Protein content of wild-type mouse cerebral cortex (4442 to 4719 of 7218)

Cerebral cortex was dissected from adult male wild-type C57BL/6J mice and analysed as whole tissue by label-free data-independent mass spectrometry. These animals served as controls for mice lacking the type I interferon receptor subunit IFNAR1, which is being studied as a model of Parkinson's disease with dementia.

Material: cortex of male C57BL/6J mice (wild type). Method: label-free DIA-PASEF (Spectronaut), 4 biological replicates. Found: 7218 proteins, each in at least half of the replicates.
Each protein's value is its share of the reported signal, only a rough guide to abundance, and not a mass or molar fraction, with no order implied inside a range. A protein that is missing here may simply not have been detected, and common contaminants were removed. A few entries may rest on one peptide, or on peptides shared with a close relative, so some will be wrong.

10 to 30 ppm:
{"symbol": "Aaas", "accession": "P58742", "protein name": "Aladin"}
{"symbol": "Aagab", "accession": "Q8R2R3", "protein name": "Alpha- and gamma-adaptin-binding protein p34"}
{"symbol": "Abca1", "accession": "P41233", "protein name": "Phospholipid-transporting ATPase ABCA1"}
{"symbol": "Abca5", "accession": "Q8K448", "protein name": "Cholesterol transporter ABCA5"}
{"symbol": "Abcb10", "accession": "Q9JI39", "protein name": "ATP-binding cassette sub-family B member 10, mitochondrial"}
{"symbol": "Ablim3", "accession": "Q69ZX8", "protein name": "Actin-binding LIM protein 3"}
{"symbol": "Adgrb2", "accession": "Q8CGM1", "protein name": "Adhesion G protein-coupled receptor B2"}
{"symbol": "Afg1l", "accession": "Q3V384", "protein name": "AFG1-like ATPase"}
{"symbol": "Ajap1", "accession": "A2ALI5", "protein name": "Adherens junction-associated protein 1"}
{"symbol": "Aktip", "accession": "Q64362", "protein name": "AKT-interacting protein"}
{"symbol": "Alkbh6", "accession": "Q8K2U2", "protein name": "Probable RNA/DNA demethylase ALKBH6"}
{"symbol": "Alpl", "accession": "P09242", "protein name": "Alkaline phosphatase, tissue-nonspecific isozyme"}
{"symbol": "Amigo1", "accession": "Q80ZD8", "protein name": "Amphoterin-induced protein 1"}
{"symbol": "Anapc1", "accession": "P53995", "protein name": "Anaphase-promoting complex subunit 1"}
{"symbol": "Anapc4", "accession": "Q91W96", "protein name": "Anaphase-promoting complex subunit 4"}
{"symbol": "Ap3b1", "accession": "Q9Z1T1", "protein name": "AP-3 complex subunit beta-1"}
{"symbol": "Apbb1", "accession": "Q9QXJ1", "protein name": "Amyloid beta precursor protein binding family B member 1"}
{"symbol": "Arhgef4", "accession": "Q7TNR9", "protein name": "Rho guanine nucleotide exchange factor 4"}
{"symbol": "Arvcf", "accession": "P98203", "protein name": "Splicing regulator ARVCF"}
{"symbol": "As3mt", "accession": "Q91WU5", "protein name": "Arsenite methyltransferase"}
{"symbol": "Asb6", "accession": "Q91ZU1", "protein name": "Ankyrin repeat and SOCS box protein 6"}
{"symbol": "Atp8a2", "accession": "P98200", "protein name": "Phospholipid-transporting ATPase IB"}
{"symbol": "B630019K06Rik", "accession": "Q7TNS5", "protein name": "RIKEN cDNA B630019K06 gene"}
{"symbol": "Bcam", "accession": "Q9R069", "protein name": "Basal cell adhesion molecule"}
{"symbol": "Bmerb1", "accession": "Q8R1Y2", "protein name": "bMERB domain-containing protein 1"}
{"symbol": "Bok", "accession": "O35425", "protein name": "Bcl-2-related ovarian killer protein"}
{"symbol": "Bop1", "accession": "P97452", "protein name": "Ribosome biogenesis protein BOP1"}
{"symbol": "Borcs5", "accession": "Q9D920", "protein name": "BLOC-1-related complex subunit 5"}
{"symbol": "Bsdc1", "accession": "Q80Y55", "protein name": "BSD domain-containing protein 1"}
{"symbol": "Cbarp", "accession": "Q66L44", "protein name": "Voltage-dependent calcium channel beta subunit-associated regulatory protein"}
{"symbol": "Cbl", "accession": "P22682", "protein name": "E3 ubiquitin-protein ligase CBL"}
{"symbol": "Ccdc25", "accession": "Q78PG9", "protein name": "Coiled-coil domain-containing protein 25"}
{"symbol": "Ccdc32", "accession": "Q3UHY7", "protein name": "Isoform of Q8BS39, Coiled-coil domain containing 32"}
{"symbol": "Ccdc85b", "accession": "Q6PDY0", "protein name": "Coiled-coil domain-containing protein 85B"}
{"symbol": "Cd38", "accession": "P56528", "protein name": "ADP-ribosyl cyclase/cyclic ADP-ribose hydrolase 1"}
{"symbol": "Cda", "accession": "P56389", "protein name": "Cytidine deaminase"}
{"symbol": "Cdh10", "accession": "P70408", "protein name": "Cadherin-10"}
{"symbol": "Cdh8", "accession": "P97291", "protein name": "Cadherin-8"}
{"symbol": "Cdk5r1", "accession": "P61809", "protein name": "Cyclin-dependent kinase 5 activator 1"}
{"symbol": "Celf3", "accession": "Q8CIN6", "protein name": "CUGBP Elav-like family member 3"}
{"symbol": "Cetn2", "accession": "Q9R1K9", "protein name": "Centrin-2"}
{"symbol": "Cfap36", "accession": "Q8C6E0", "protein name": "Cilia- and flagella-associated protein 36"}
{"symbol": "Chm", "accession": "Q9QXG2", "protein name": "Rab proteins geranylgeranyltransferase component A 1"}
{"symbol": "Clcn6", "accession": "O35454", "protein name": "H(+)/Cl(-) exchange transporter 6"}
{"symbol": "Clstn3", "accession": "Q99JH7", "protein name": "Calsyntenin-3"}
{"symbol": "Cmc4", "accession": "Q61908", "protein name": "Cx9C motif-containing protein 4"}
{"symbol": "Cnot2", "accession": "Q8C5L3", "protein name": "CCR4-NOT transcription complex subunit 2"}
{"symbol": "Commd4", "accession": "Q9CQ02", "protein name": "COMM domain-containing protein 4"}
{"symbol": "Coq8a", "accession": "Q60936", "protein name": "Atypical kinase COQ8A, mitochondrial"}
{"symbol": "Cox7a1", "accession": "P56392", "protein name": "Cytochrome c oxidase subunit 7A1, mitochondrial"}
{"symbol": "Cpne2", "accession": "P59108", "protein name": "Copine-2"}
{"symbol": "Cpne7", "accession": "Q0VE82", "protein name": "Copine-7"}
{"symbol": "Cpped1", "accession": "Q8BFS6", "protein name": "Serine/threonine-protein phosphatase CPPED1"}
{"symbol": "Cwc27", "accession": "Q3TKY6", "protein name": "Spliceosome-associated protein CWC27 homolog"}
{"symbol": "Cyth1", "accession": "Q9QX11", "protein name": "Cytohesin-1"}
{"symbol": "Cyth3", "accession": "O08967", "protein name": "Cytohesin-3"}
{"symbol": "Dbndd1", "accession": "Q9CZ00", "protein name": "Dysbindin domain-containing protein 1"}
{"symbol": "Dgke", "accession": "Q9R1C6", "protein name": "Diacylglycerol kinase epsilon"}
{"symbol": "Dhx29", "accession": "Q6PGC1", "protein name": "ATP-dependent RNA helicase DHX29"}
{"symbol": "Dkc1", "accession": "Q9ESX5", "protein name": "H/ACA ribonucleoprotein complex subunit DKC1"}
{"symbol": "Dmxl1", "accession": "Q6PNC0", "protein name": "DmX-like protein 1"}
{"symbol": "Dnajc8", "accession": "Q6NZB0", "protein name": "DnaJ homolog subfamily C member 8"}
{"symbol": "Dner", "accession": "Q8JZM4", "protein name": "Delta and Notch-like epidermal growth factor-related receptor"}
{"symbol": "Dock4", "accession": "P59764", "protein name": "Dedicator of cytokinesis protein 4"}
{"symbol": "Dock5", "accession": "B2RY04", "protein name": "Dedicator of cytokinesis protein 5"}
{"symbol": "Dtnb", "accession": "O70585", "protein name": "Dystrobrevin beta"}
{"symbol": "Dusp15", "accession": "Q8R4V2", "protein name": "Dual specificity protein phosphatase 15"}
{"symbol": "Ears2", "accession": "Q9CXJ1", "protein name": "Nondiscriminating glutamyl-tRNA synthetase EARS2, mitochondrial"}
{"symbol": "Ech1", "accession": "O35459", "protein name": "Delta(3,5)-Delta(2,4)-dienoyl-CoA isomerase, mitochondrial"}
{"symbol": "Eml4", "accession": "Q3UMY5", "protein name": "Echinoderm microtubule-associated protein-like 4"}
{"symbol": "Ephx4", "accession": "Q6IE26", "protein name": "Epoxide hydrolase 4"}
{"symbol": "Eps15", "accession": "P42567", "protein name": "Epidermal growth factor receptor substrate 15"}
{"symbol": "Ercc1", "accession": "P07903", "protein name": "DNA excision repair protein ERCC-1"}
{"symbol": "Etnk1", "accession": "Q9D4V0", "protein name": "Ethanolamine kinase 1"}
{"symbol": "Fabp7", "accession": "P51880", "protein name": "Fatty acid-binding protein, brain"}
{"symbol": "Fam107a", "accession": "Q78TU8", "protein name": "Actin-associated protein FAM107A"}
{"symbol": "Fam151b", "accession": "D3YUE4", "protein name": "Protein FAM151B"}
{"symbol": "Fbxl18", "accession": "E9PYR1", "protein name": "F-box and leucine-rich repeat protein 18"}
{"symbol": "Fbxo42", "accession": "Q6PDJ6", "protein name": "F-box only protein 42"}
{"symbol": "Fbxo6", "accession": "Q9QZN4", "protein name": "F-box only protein 6"}
{"symbol": "Fcho2", "accession": "Q3UQN2", "protein name": "F-BAR domain only protein 2"}
{"symbol": "Flnb", "accession": "Q80X90", "protein name": "Filamin-B"}
{"symbol": "Flrt3", "accession": "Q8BGT1", "protein name": "Leucine-rich repeat transmembrane protein FLRT3"}
{"symbol": "Fmn2", "accession": "Q9JL04", "protein name": "Formin-2"}
{"symbol": "Fn3k", "accession": "Q9ER35", "protein name": "Fructosamine-3-kinase"}
{"symbol": "Frg1", "accession": "P97376", "protein name": "Protein FRG1"}
{"symbol": "Garnl3", "accession": "Q3V0G7", "protein name": "GTPase-activating Rap/Ran-GAP domain-like protein 3"}
{"symbol": "Gc", "accession": "P21614", "protein name": "Vitamin D-binding protein"}
{"symbol": "Gdpd5", "accession": "Q640M6", "protein name": "Glycerophosphodiester phosphodiesterase domain-containing protein 5"}
{"symbol": "Gdpgp1", "accession": "Q3TLS3", "protein name": "GDP-D-glucose phosphorylase 1"}
{"symbol": "Gfod1", "accession": "Q3UHD2", "protein name": "Glucose-fructose oxidoreductase domain-containing protein 1"}
{"symbol": "Gid4", "accession": "Q9CPY6", "protein name": "Glucose-induced degradation protein 4 homolog"}
{"symbol": "Gjb6", "accession": "P70689", "protein name": "Gap junction beta-6 protein"}
{"symbol": "Gm21985", "accession": "Q6P6P5", "protein name": "Predicted gene 21985"}
{"symbol": "Gna12", "accession": "P27600", "protein name": "Guanine nucleotide-binding protein subunit alpha-12"}
{"symbol": "Gpcpd1", "accession": "Q8C0L9", "protein name": "Glycerophosphocholine phosphodiesterase GPCPD1"}
{"symbol": "Gramd4", "accession": "Q8CB44", "protein name": "GRAM domain-containing protein 4"}
{"symbol": "Grcc10", "accession": "O35127", "protein name": "Protein C10"}
{"symbol": "Grsf1", "accession": "Q8C5Q4", "protein name": "G-rich sequence factor 1"}
{"symbol": "Gsg1l", "accession": "D3Z7H4", "protein name": "Germ cell-specific gene 1-like protein"}
{"symbol": "Gtf2b", "accession": "P62915", "protein name": "Transcription initiation factor IIB"}
{"symbol": "Gtf2e1", "accession": "Q9D0D5", "protein name": "General transcription factor IIE subunit 1"}
{"symbol": "Gusb", "accession": "P12265", "protein name": "Beta-glucuronidase"}
{"symbol": "H2-D1", "accession": "P01899", "protein name": "H-2 class I histocompatibility antigen, D-B alpha chain"}
{"symbol": "Hax1", "accession": "O35387", "protein name": "HCLS1-associated protein X-1"}
{"symbol": "Hbs1l", "accession": "Q69ZS7", "protein name": "HBS1-like protein"}
{"symbol": "Hdac5", "accession": "B7ZDF5", "protein name": "Isoform of Q9Z2V6, Histone deacetylase"}
{"symbol": "Heca", "accession": "Q3V1N5", "protein name": "Hdc homolog, cell cycle regulator"}
{"symbol": "Hecw1", "accession": "Q8K4P8", "protein name": "E3 ubiquitin-protein ligase HECW1"}
{"symbol": "Hmg20a", "accession": "Q9DC33", "protein name": "High mobility group protein 20A"}
{"symbol": "Ifit1", "accession": "Q64282", "protein name": "Antiviral innate immune response effector IFIT1"}
{"symbol": "Igf1r", "accession": "Q60751", "protein name": "Insulin-like growth factor 1 receptor"}
{"symbol": "Il1rap", "accession": "Q61730", "protein name": "Interleukin-1 receptor accessory protein"}
{"symbol": "Irf2bp1", "accession": "Q8R3Y8", "protein name": "Interferon regulatory factor 2-binding protein 1"}
{"symbol": "Irgm1", "accession": "Q60766", "protein name": "Immunity-related GTPase family M protein 1"}
{"symbol": "Itgb1bp1", "accession": "O35671", "protein name": "Integrin beta-1-binding protein 1"}
{"symbol": "Jakmip3", "accession": "Q5DTN8", "protein name": "Janus kinase and microtubule-interacting protein 3"}
{"symbol": "Kazn", "accession": "Q69ZS8", "protein name": "Kazrin"}
{"symbol": "Kdm1a", "accession": "Q6ZQ88", "protein name": "Lysine-specific histone demethylase 1A"}
{"symbol": "Kifbp", "accession": "Q6ZPU9", "protein name": "KIF-binding protein"}
{"symbol": "Kit", "accession": "P05532", "protein name": "Mast/stem cell growth factor receptor Kit"}
{"symbol": "Lamp2", "accession": "P17047", "protein name": "Lysosome-associated membrane glycoprotein 2"}
{"symbol": "Limk1", "accession": "P53668", "protein name": "LIM domain kinase 1"}
{"symbol": "Lipa", "accession": "Q9Z0M5", "protein name": "Lysosomal acid lipase/cholesteryl ester hydrolase"}
{"symbol": "Lmf2", "accession": "Q8C3X8", "protein name": "Lipase maturation factor 2"}
{"symbol": "Lmtk2", "accession": "Q3TYD6", "protein name": "Serine/threonine-protein kinase LMTK2"}
{"symbol": "Lrfn5", "accession": "Q8BXA0", "protein name": "Leucine-rich repeat and fibronectin type-III domain-containing protein 5"}
{"symbol": "Lrp1b", "accession": "A2API5", "protein name": "Isoform of Q9JI18, Low-density lipoprotein receptor-related protein 1B"}
{"symbol": "Lrrc75a", "accession": "Q7TSF4", "protein name": "Leucine-rich repeat-containing protein 75A"}
{"symbol": "Lrrtm3", "accession": "Q8BZ81", "protein name": "Leucine-rich repeat transmembrane neuronal protein 3"}
{"symbol": "Lyrm9", "accession": "Q3UN90", "protein name": "LYR motif-containing protein 9"}
{"symbol": "Mbd3", "accession": "Q9Z2D8", "protein name": "Methyl-CpG-binding domain protein 3"}
{"symbol": "Mef2a", "accession": "Q60929", "protein name": "Myocyte-specific enhancer factor 2A"}
{"symbol": "Memo1", "accession": "Q91VH6", "protein name": "Protein MEMO1"}
{"symbol": "Metap1", "accession": "Q8BP48", "protein name": "Methionine aminopeptidase 1"}
{"symbol": "Mid1", "accession": "O70583", "protein name": "E3 ubiquitin-protein ligase Midline-1"}
{"symbol": "Mief1", "accession": "Q8BGV8", "protein name": "Mitochondrial dynamics protein MID51"}
{"symbol": "Mmaa", "accession": "Q8C7H1", "protein name": "Methylmalonic aciduria type A homolog, mitochondrial"}
{"symbol": "Mrpl34", "accession": "Q99N91", "protein name": "Large ribosomal subunit protein bL34m"}
{"symbol": "Msh2", "accession": "P43247", "protein name": "DNA mismatch repair protein Msh2"}
{"symbol": "Msi1", "accession": "Q61474", "protein name": "RNA-binding protein Musashi homolog 1"}
{"symbol": "Myl12a", "accession": "Q6ZWQ9", "protein name": "Isoform of Q3THE2, MCG5400"}
{"symbol": "Myo9a", "accession": "Q8C170", "protein name": "Unconventional myosin-IXa"}
{"symbol": "Naa35", "accession": "Q6PHQ8", "protein name": "N-alpha-acetyltransferase 35, NatC auxiliary subunit"}
{"symbol": "Nacc1", "accession": "Q7TSZ8", "protein name": "Nucleus accumbens-associated protein 1"}
{"symbol": "Ndufaf5", "accession": "A2APY7", "protein name": "Arginine-hydroxylase NDUFAF5, mitochondrial"}
{"symbol": "Nek7", "accession": "Q9ES74", "protein name": "Serine/threonine-protein kinase Nek7"}
{"symbol": "Nfxl1", "accession": "E9Q8I7", "protein name": "Nuclear transcription factor, X-box-binding-like 1"}
{"symbol": "Nlrx1", "accession": "Q3TL44", "protein name": "NLR family member X1"}
{"symbol": "Nup210", "accession": "Q9QY81", "protein name": "Nuclear pore membrane glycoprotein 210"}
{"symbol": "Nup88", "accession": "Q8CEC0", "protein name": "Nuclear pore complex protein Nup88"}
{"symbol": "Ogfrl1", "accession": "Q8VE52", "protein name": "Opioid growth factor receptor-like protein 1"}
{"symbol": "Osbp2", "accession": "Q5QNQ6", "protein name": "Oxysterol-binding protein 2"}
{"symbol": "Osbpl10", "accession": "S4R1M9", "protein name": "Oxysterol-binding protein-related protein 10"}
{"symbol": "Ostf1", "accession": "Q62422", "protein name": "Osteoclast-stimulating factor 1"}
{"symbol": "Papss2", "accession": "O88428", "protein name": "Bifunctional 3'-phosphoadenosine 5'-phosphosulfate synthase 2"}
{"symbol": "Pgk2", "accession": "P09041", "protein name": "Phosphoglycerate kinase 2"}
{"symbol": "Pikfyve", "accession": "Q9Z1T6", "protein name": "1-phosphatidylinositol 3-phosphate 5-kinase"}
{"symbol": "Pin4", "accession": "Q9CWW6", "protein name": "Peptidyl-prolyl cis-trans isomerase NIMA-interacting 4"}
{"symbol": "Pip5k1a", "accession": "P70182", "protein name": "Phosphatidylinositol 4-phosphate 5-kinase type-1 alpha"}
{"symbol": "Pir", "accession": "Q9D711", "protein name": "Pirin"}
{"symbol": "Pisd", "accession": "Q8BSF4", "protein name": "Phosphatidylserine decarboxylase proenzyme, mitochondrial"}
{"symbol": "Pla2g15", "accession": "Q8VEB4", "protein name": "Lysosomal phospholipase A and acyltransferase"}
{"symbol": "Plcd1", "accession": "Q8R3B1", "protein name": "1-phosphatidylinositol 4,5-bisphosphate phosphodiesterase delta-1"}
{"symbol": "Pld2", "accession": "P97813", "protein name": "Phospholipase D2"}
{"symbol": "Plekha6", "accession": "Q7TQG1", "protein name": "Pleckstrin homology domain-containing family A member 6"}
{"symbol": "Pmvk", "accession": "Q9D1G2", "protein name": "Phosphomevalonate kinase"}
{"symbol": "Pofut1", "accession": "Q91ZW2", "protein name": "GDP-fucose protein O-fucosyltransferase 1"}
{"symbol": "Ppox", "accession": "P51175", "protein name": "Protoporphyrinogen oxidase"}
{"symbol": "Pptc7", "accession": "Q6NVE9", "protein name": "Protein phosphatase PTC7 homolog"}
{"symbol": "Prkra", "accession": "Q9WTX2", "protein name": "Interferon-inducible double-stranded RNA-dependent protein kinase activator A"}
{"symbol": "Prmt5", "accession": "A0A0R4J049", "protein name": "Isoform of Q8CIG8, Protein arginine N-methyltransferase 5"}
{"symbol": "Psmb10", "accession": "O35955", "protein name": "Proteasome subunit beta type-10"}
{"symbol": "Psmc3", "accession": "O88685", "protein name": "26S proteasome regulatory subunit 6A"}
{"symbol": "Ptdss1", "accession": "Q99LH2", "protein name": "Phosphatidylserine synthase 1"}
{"symbol": "Ptges2", "accession": "Q8BWM0", "protein name": "Prostaglandin E synthase 2"}
{"symbol": "Ptgfrn", "accession": "Q9WV91", "protein name": "Prostaglandin F2 receptor negative regulator"}
{"symbol": "Ptpn2", "accession": "Q06180", "protein name": "Tyrosine-protein phosphatase non-receptor type 2"}
{"symbol": "Ptprm", "accession": "P28828", "protein name": "Receptor-type tyrosine-protein phosphatase mu"}
{"symbol": "Ptprr", "accession": "Q62132", "protein name": "Receptor-type tyrosine-protein phosphatase R"}
{"symbol": "Pvr", "accession": "Q8K094", "protein name": "Poliovirus receptor"}
{"symbol": "Q9CYS6", "accession": "Q9CYS6", "protein name": "Uncharacterized protein C2orf72 homolog"}
{"symbol": "Q9D9H8", "accession": "Q9D9H8", "protein name": "Mitochondrial protein C2orf69 homolog"}
{"symbol": "Qrsl1", "accession": "Q9CZN8", "protein name": "Glutamyl-tRNA(Gln) amidotransferase subunit A, mitochondrial"}
{"symbol": "Rab27a", "accession": "Q9ERI2", "protein name": "Ras-related protein Rab-27A"}
{"symbol": "Ranbp3", "accession": "Q9CT10", "protein name": "Ran-binding protein 3"}
{"symbol": "Ranbp6", "accession": "Q8BIV3", "protein name": "Ran-binding protein 6"}
{"symbol": "Rap2c", "accession": "Q8BU31", "protein name": "Ras-related protein Rap-2c"}
{"symbol": "Rapgefl1", "accession": "Q68EF8", "protein name": "Rap guanine nucleotide exchange factor-like 1"}
{"symbol": "Rbm25", "accession": "B2RY56", "protein name": "RNA-binding protein 25"}
{"symbol": "Rgs14", "accession": "P97492", "protein name": "Regulator of G-protein signaling 14"}
{"symbol": "Rims2", "accession": "D9HP81", "protein name": "Isoform of Q9EQZ7, Regulating synaptic membrane exocytosis 2"}
{"symbol": "Rlbp1", "accession": "Q9Z275", "protein name": "Retinaldehyde-binding protein 1"}
{"symbol": "Rln3", "accession": "Q8CHK2", "protein name": "Relaxin-3"}
{"symbol": "Rpl35a", "accession": "O55142", "protein name": "Large ribosomal subunit protein eL33"}
{"symbol": "Rragb", "accession": "Q6NTA4", "protein name": "Ras-related GTP-binding protein B"}
{"symbol": "Rwdd2a", "accession": "Q9D9S3", "protein name": "RWD domain-containing protein 2A"}
{"symbol": "Sardh", "accession": "Q99LB7", "protein name": "Sarcosine dehydrogenase, mitochondrial"}
{"symbol": "Satb1", "accession": "Q60611", "protein name": "DNA-binding protein SATB1"}
{"symbol": "Sco2", "accession": "Q8VCL2", "protein name": "Protein SCO2 homolog, mitochondrial"}
{"symbol": "Scrn2", "accession": "Q8VCA8", "protein name": "Secernin-2"}
{"symbol": "Sdc4", "accession": "O35988", "protein name": "Syndecan-4"}
{"symbol": "Selenoo", "accession": "Q9DBC0", "protein name": "Protein adenylyltransferase SelO, mitochondrial"}
{"symbol": "Serac1", "accession": "Q3U213", "protein name": "Protein SERAC1"}
{"symbol": "Serpinc1", "accession": "P32261", "protein name": "Antithrombin-III"}
{"symbol": "Serpinh1", "accession": "P19324", "protein name": "Serpin H1"}
{"symbol": "Sez6", "accession": "Q7TSK2", "protein name": "Seizure protein 6"}
{"symbol": "Sf3a2", "accession": "G3UVU2", "protein name": "Isoform of Q62203, Splicing factor 3A subunit 2"}
{"symbol": "Sh3pxd2b", "accession": "A2AAY5", "protein name": "SH3 and PX domain-containing protein 2B"}
{"symbol": "Shank3", "accession": "Q4ACU6", "protein name": "SH3 and multiple ankyrin repeat domains protein 3"}
{"symbol": "Sirt5", "accession": "Q8K2C6", "protein name": "NAD-dependent protein deacylase sirtuin-5, mitochondrial"}
{"symbol": "Skic8", "accession": "Q9ERF3", "protein name": "Superkiller complex protein 8"}
{"symbol": "Slc26a6", "accession": "Q8CIW6", "protein name": "Solute carrier family 26 member 6"}
{"symbol": "Slc38a2", "accession": "Q8CFE6", "protein name": "Sodium-coupled neutral amino acid symporter 2"}
{"symbol": "Slc6a8", "accession": "Q8VBW1", "protein name": "Sodium- and chloride-dependent creatine transporter 1"}
{"symbol": "Smad4", "accession": "P97471", "protein name": "Mothers against decapentaplegic homolog 4"}
{"symbol": "Smarcb1", "accession": "Q9Z0H3", "protein name": "SWI/SNF-related matrix-associated actin-dependent regulator of chromatin subfamily B member 1"}
{"symbol": "Smc3", "accession": "Q9CW03", "protein name": "Structural maintenance of chromosomes protein 3"}
{"symbol": "Sntb2", "accession": "Q61235", "protein name": "Beta-2-syntrophin"}
{"symbol": "Spata13", "accession": "E0CXN6", "protein name": "Isoform of Q5DU57, Spermatogenesis-associated protein 13"}
{"symbol": "Specc1l", "accession": "Q2KN98", "protein name": "Cytospin-A"}
{"symbol": "Spryd7", "accession": "Q3TFQ1", "protein name": "SPRY domain-containing protein 7"}
{"symbol": "Ssbp1", "accession": "Q8R2K3", "protein name": "Isoform of Q9CYR0, Single-stranded DNA binding protein 1"}
{"symbol": "Ssrp1", "accession": "Q08943", "protein name": "FACT complex subunit SSRP1"}
{"symbol": "Ssu72", "accession": "Q9CY97", "protein name": "RNA polymerase II subunit A C-terminal domain phosphatase SSU72"}
{"symbol": "Stambp", "accession": "Q9CQ26", "protein name": "STAM-binding protein"}
{"symbol": "Stard5", "accession": "Q9EPQ7", "protein name": "StAR-related lipid transfer protein 5"}
{"symbol": "Stk4", "accession": "Q9JI11", "protein name": "Serine/threonine-protein kinase 4"}
{"symbol": "Stx17", "accession": "Q9D0I4", "protein name": "Syntaxin-17"}
{"symbol": "Stx8", "accession": "O88983", "protein name": "Syntaxin-8"}
{"symbol": "Sun1", "accession": "Q9D666", "protein name": "SUN domain-containing protein 1"}
{"symbol": "Syne1", "accession": "Q6ZWR6", "protein name": "Nesprin-1"}
{"symbol": "Tanc1", "accession": "Q0VGY8", "protein name": "Protein TANC1"}
{"symbol": "Tbl3", "accession": "Q8C4J7", "protein name": "Transducin beta-like protein 3"}
{"symbol": "Tbrg4", "accession": "Q91YM4", "protein name": "FAST kinase domain-containing protein 4"}
{"symbol": "Tcea1", "accession": "P10711", "protein name": "Transcription elongation factor A protein 1"}
{"symbol": "Thyn1", "accession": "Q91YJ3", "protein name": "Thymocyte nuclear protein 1"}
{"symbol": "Tkfc", "accession": "Q8VC30", "protein name": "Triokinase/FMN cyclase"}
{"symbol": "Tm9sf4", "accession": "Q8BH24", "protein name": "Transmembrane 9 superfamily member 4"}
{"symbol": "Tmed5", "accession": "Q9CXE7", "protein name": "Transmembrane emp24 domain-containing protein 5"}
{"symbol": "Tmem132a", "accession": "Q922P8", "protein name": "Transmembrane protein 132A"}
{"symbol": "Tmem177", "accession": "Q8BPE4", "protein name": "Transmembrane protein 177"}
{"symbol": "Tmem214", "accession": "Q8BM55", "protein name": "Transmembrane protein 214"}
{"symbol": "Tmod3", "accession": "Q9JHJ0", "protein name": "Tropomodulin-3"}
{"symbol": "Tmtc3", "accession": "Q8BRH0", "protein name": "Protein O-mannosyl-transferase TMTC3"}
{"symbol": "Tomm5", "accession": "B1AXP6", "protein name": "Mitochondrial import receptor subunit TOM5 homolog"}
{"symbol": "Tpgs2", "accession": "Q66JT5", "protein name": "Tubulin polyglutamylase complex subunit 2"}
{"symbol": "Tpmt", "accession": "O55060", "protein name": "Thiopurine S-methyltransferase"}
{"symbol": "Trip12", "accession": "G5E870", "protein name": "E3 ubiquitin-protein ligase TRIP12"}
{"symbol": "Trpm3", "accession": "J9SQF3", "protein name": "Transient receptor potential cation channel subfamily M member 3"}
{"symbol": "Tspan5", "accession": "P62080", "protein name": "Tetraspanin-5"}
{"symbol": "Tubg2", "accession": "Q8VCK3", "protein name": "Tubulin gamma-2 chain"}
{"symbol": "Ubap1", "accession": "Q8BH48", "protein name": "Ubiquitin-associated protein 1"}
{"symbol": "Ubash3b", "accession": "Q8BGG7", "protein name": "Ubiquitin-associated and SH3 domain-containing protein B"}
{"symbol": "Ube3c", "accession": "Q80U95", "protein name": "Ubiquitin-protein ligase E3C"}
{"symbol": "Ube4b", "accession": "Q9ES00", "protein name": "Ubiquitin conjugation factor E4 B"}
{"symbol": "Ubl7", "accession": "Q91W67", "protein name": "Ubiquitin-like protein 7"}
{"symbol": "Upf2", "accession": "A2AT37", "protein name": "Regulator of nonsense transcripts 2"}
{"symbol": "Uqcc3", "accession": "Q8K2T4", "protein name": "Ubiquinol-cytochrome-c reductase complex assembly factor 3"}
{"symbol": "Usp11", "accession": "Q99K46", "protein name": "Ubiquitin carboxyl-terminal hydrolase 11"}
{"symbol": "Usp12", "accession": "Q9D9M2", "protein name": "Ubiquitin carboxyl-terminal hydrolase 12"}
{"symbol": "Usp39", "accession": "Q3TIX9", "protein name": "Ubiquitin carboxyl-terminal hydrolase 39"}
{"symbol": "Usp8", "accession": "Q80U87", "protein name": "Ubiquitin carboxyl-terminal hydrolase 8"}
{"symbol": "Vip", "accession": "P32648", "protein name": "VIP peptides"}
{"symbol": "Vps33b", "accession": "P59016", "protein name": "Vacuolar protein sorting-associated protein 33B"}
{"symbol": "Vps37a", "accession": "Q8CHS8", "protein name": "Vacuolar protein sorting-associated protein 37A"}
{"symbol": "Wac", "accession": "Q924H7", "protein name": "WW domain-containing adapter protein with coiled-coil"}
{"symbol": "Wbp11", "accession": "Q923D5", "protein name": "WW domain-binding protein 11"}
{"symbol": "Wdr26", "accession": "Q8C6G8", "protein name": "WD repeat-containing protein 26"}
{"symbol": "Wdr5", "accession": "P61965", "protein name": "WD repeat-containing protein 5"}
{"symbol": "Wwp1", "accession": "Q8BZZ3", "protein name": "NEDD4-like E3 ubiquitin-protein ligase WWP1"}
{"symbol": "Ythdf3", "accession": "Q8BYK6", "protein name": "YTH domain-containing family protein 3"}
{"symbol": "Zc3h7b", "accession": "F8VPP8", "protein name": "Zinc finger CCCH type-containing 7B"}
{"symbol": "Zc3hc1", "accession": "Q80YV2", "protein name": "Zinc finger C3HC-type protein 1"}
{"symbol": "Zcchc8", "accession": "Q9CYA6", "protein name": "Zinc finger CCHC domain-containing protein 8"}
{"symbol": "Zer1", "accession": "Q80ZJ6", "protein name": "Protein zer-1 homolog"}
{"symbol": "Zfp638", "accession": "A0A0N4SV80", "protein name": "Isoform of Q61464, Zinc finger protein 638"}
{"symbol": "Zswim8", "accession": "Q3UHH1", "protein name": "Zinc finger SWIM domain-containing protein 8"}